== Mannosyl-glycoprotein endo-beta-N-acetylglucosamidase-like domain-containing protein (SAUSA300_1720) in Staphylococcus aureus [A0A0H2XIC0] ==

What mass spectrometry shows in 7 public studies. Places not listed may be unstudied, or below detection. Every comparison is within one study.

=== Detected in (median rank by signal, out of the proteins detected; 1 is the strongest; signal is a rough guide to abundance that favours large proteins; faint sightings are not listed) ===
• cultured cells	rank 580 of 1400 (7 studies, 400 to 920)

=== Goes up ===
• 500 µM 2,2-dipyridyl (6 h) vs untreated [Staphylococcus aureus USA300 LAC wild-type cells grown in TSB]: 1.6x (n=3)
• 6 µM L15 (5 h) vs DMSO [Staphylococcus aureus USA300 Lac (JE2) cells]: 1.9x (n=4)
• growth in milk vs growth on BHI [Staphylococcus aureus JE2 (MRSA) cultures grown on agar]: 4x (n=5)
• growth in milk vs growth on bovine serum [Staphylococcus aureus JE2 (MRSA) cultures grown on agar]: 6.8x (n=5)

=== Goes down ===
• growth on bovine serum vs growth on BHI [Staphylococcus aureus JE2 (MRSA) cultures grown on agar]: 1.6x (n=5)